Title: Cricetulus griseus I79_016388 NADH dehydrogenase [ubiquinone] 1 beta subcomplex subunit 8, mitochondrial

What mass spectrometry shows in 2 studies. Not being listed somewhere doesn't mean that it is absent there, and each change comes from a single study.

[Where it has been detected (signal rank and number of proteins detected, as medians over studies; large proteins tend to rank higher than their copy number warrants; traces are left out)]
- CHO-K1GS cells; rank 1400 of 4700 (1 study)
- V79 cells; rank 1500 of 2200 (1 study)
- CHO-K1 cells; rank 2400 of 4400 (1 study)

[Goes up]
- non-antibody-producing CHO-K1GS cells grown in shake-flask culture | stationary phase (168 h) vs exponential growth phase (96 h) | 1.5× (n=4)